# Rattus norvegicus Hemopexin (Hpx)

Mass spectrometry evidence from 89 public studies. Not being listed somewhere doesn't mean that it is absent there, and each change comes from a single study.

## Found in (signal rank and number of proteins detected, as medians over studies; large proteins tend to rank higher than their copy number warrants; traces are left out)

* cerebrospinal fluid [rank 6 of 730 (2 studies, 4 to 7)]
* blood serum [rank 6 of 660 (2 studies, 5 to 6)]
* blood plasma [rank 6 of 230 (3 studies, 5 to 8)]
* bronchoalveolar lavage fluid [rank 11 of 470 (1 study)]
* urine [rank 25 of 1900 (1 study)]
* skin [rank 24 of 780 (1 study)]
* periodontal ligament [rank 13 of 190 (1 study)]
* left atrium [rank 96 of 5600 (1 study)]
* right atrium [rank 100 of 5700 (1 study)]
* lung [rank 100 of 5100 (3 studies, 100 to 120)]
* thymus [rank 100 of 3800 (1 study)]
* cochlea [rank 100 of 2000 (1 study)]
* heart left ventricle [rank 140 of 3000 (6 studies, 82 to 360)]
* submandibular gland [rank 190 of 4700 (1 study)]
* left ventricle [rank 220 of 5400 (1 study)]
* neurointermediate lobe of pituitary [rank 300 of 7400 (2 studies, 210 to 390)]
* right ventricle [rank 200 of 3200 (2 studies, 190 to 210)]
* blood [rank 150 of 1400 (1 study)]
* testis [rank 230 of 3000 (4 studies, 140 to 630)]
* prostate [rank 270 of 3900 (1 study)]
* heart [rank 210 of 2100 (13 studies, middle half 180 to 250)]
* visual cortex [rank 200 of 1900 (1 study)]
* colon [rank 220 of 1800 (1 study)]
* heart primordium [rank 450 of 7200 (1 study)]
* ovary [rank 260 of 2400 (1 study)]
* skeletal muscle [rank 280 of 2600 (2 studies, 240 to 330)]
* trigeminal ganglion [rank 390 of 4800 (1 study)]
* liver microtissues [rank 180 of 880 (1 study)]
* primitive heart tube [rank 540 of 7100 (1 study)]
* kidney [rank 460 of 4000 (6 studies, 360 to 580)]
* liver [rank 430 of 3300 (13 studies, middle half 330 to 570)]
* heart ventricle [rank 370 of 2100 (1 study)]
* plantaris muscle [rank 270 of 1100 (1 study)]
* muscle [rank 320 of 1400 (1 study)]
* gastrocnemius muscle [rank 180 of 400 (1 study)]
* medial prefrontal cortex [rank 690 of 4500 (1 study)]
* spleen [rank 560 of 2600 (1 study)]
* tibialis anterior muscle [rank 290 of 640 (1 study)]
* biotube graft [rank 500 of 1600 (1 study)]
* spinal cord [rank 1200 of 5500 (4 studies, 280 to 3000)]
* nucleus accumbens [rank 1300 of 5900 (2 studies, 930 to 1600)]
* lateral septum [rank 1000 of 3800 (1 study)]
* frontal cortex [rank 1400 of 5800 (2 studies, 370 to 2500)]
* kidney tubules [rank 1700 of 5900 (1 study)]
* brain [rank 1300 of 3300 (9 studies, middle half 800 to 1500)]
* primary hepatocytes [rank 1100 of 2200 (1 study)]
* hippocampus [rank 1700 of 5000 (6 studies, 690 to 3400)]
* medial amygdala [rank 1700 of 4500 (1 study)]
* glomerulus [rank 2000 of 6200 (1 study)]
* cerebral cortex [rank 1800 of 3900 (1 study)]
* cerebellum molecular layer [rank 3100 of 5100 (1 study)]
* cerebellar white matter [rank 3200 of 4900 (1 study)]

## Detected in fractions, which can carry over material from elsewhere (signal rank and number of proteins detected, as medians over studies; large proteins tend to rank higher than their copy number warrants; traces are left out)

* urine, extracellular vesicles [rank 8 of 410 (1 study)]
* blood plasma, depleted of abundant proteins [rank 8 of 270 (3 studies, 6 to 26)]
* primary hepatocytes, culture medium [rank 20 of 720 (1 study)]
* liver, microsomes [rank 160 of 5400 (1 study)]
* outer renal cortex, depleted of abundant proteins [rank 160 of 1500 (1 study)]
* juxtamedullary renal cortex, depleted of abundant proteins [rank 170 of 1500 (1 study)]
* right ventricle, mitochondria [rank 420 of 2500 (1 study)]
* frontal cortex, synaptosomes [rank 1000 of 6700 (1 study)]

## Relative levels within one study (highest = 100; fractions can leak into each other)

* heart 100, lung 71, testis 59, skeletal muscle 55, down to brain 5
* lung 100, skeletal muscle 40, kidney 26, testis 18
* testis 100, kidney 67, liver 57, brain 25

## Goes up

* trained Walker 256 tumour-bearing vs healthy sedentary control — blood serum of adult rats — 2.2x (n=5)
* MCAO with 1 day reperfusion vs sham — right cerebral cortex of adult rats — 4.7x (n=4)
* MCAO with 7 days reperfusion vs sham — right cerebral cortex of adult rats — 1.7x (n=4)
* myocardial infarction vs sham operation, 15 days after operation — heart tissue of rats — 1.9x (n=3)
* 15 days vs day of myocardial infarction, untreated — heart tissue of rats — 1.9x (n=3)
* doxorubicin vs saline — hearts of young Sprague-Dawley rats, males and females pooled — 1.5x (n=6)
* 4 h after 13.5 min ischemia-reperfusion vs early time point, without preconditioning — left ventricular myocardium of adult male Sprague-Dawley rats — 2.3x (n=8)
* Rbm20 knockout vs wild type — ventricular heart tissue of 3-week-old rats — 1.7x (n=8)
* 3 h after oleic acid vs before treatment — lung tissue of rats — 4.5x (n=3)
* 6 h after oleic acid vs before treatment — lung tissue of rats — 3.7x (n=3)
* 24 h after oleic acid vs before treatment — lung tissue of rats — 1.7x (n=3)
* cryoapplication spinal cord injury site vs intact (15 h) — spinal cord of adult Sprague-Dawley rats — 9.7x (n=2)

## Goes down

* collagenase (24 h) vs untreated — precision-cut liver slices from adult Wistar rats cultured ex vivo — 1.6x (n=3)

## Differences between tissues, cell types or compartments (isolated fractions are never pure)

* brain vs liver — Rattus norvegicus — 2.4x lower (n=3)
* defect callus with scaffold vs contralateral bone, non-diabetic rats, 21 days — femoral bone tissue of rats — 1.5x higher (n=4)
* kidney vs lung — Rattus norvegicus — 2.7x lower (n=8, technical repeats)
* left atrium vs left ventricle — heart tissue of rats — 1.6x higher (n=3)
* liver vs brain — Rattus norvegicus — 4.1x higher (n=8, technical repeats)
* lung vs kidney — Rattus norvegicus — 3.6x higher (n=4)
* leg muscle vs kidney — Rattus norvegicus — 1.6x higher (n=4)